**PF3D7_1357900, Pyrroline-5-carboxylate reductase, putative, Plasmodium falciparum**

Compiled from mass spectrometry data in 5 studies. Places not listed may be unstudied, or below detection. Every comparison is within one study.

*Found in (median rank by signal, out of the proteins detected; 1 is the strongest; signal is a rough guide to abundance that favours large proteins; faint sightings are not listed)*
  asexual blood stage (Plasmodium falciparum with Homo sapiens)	no. 260 of 5900 (1 study)
  stage V gametocytes	no. 280 of 2300 (1 study)
  cultured cells	no. 560 of 3800 (2 studies, 300 to 830)
  gametocytes	no. 1500 of 4300 (1 study)
  cultured cells (Plasmodium falciparum with Homo sapiens)	no. 1200 of 2500 (1 study)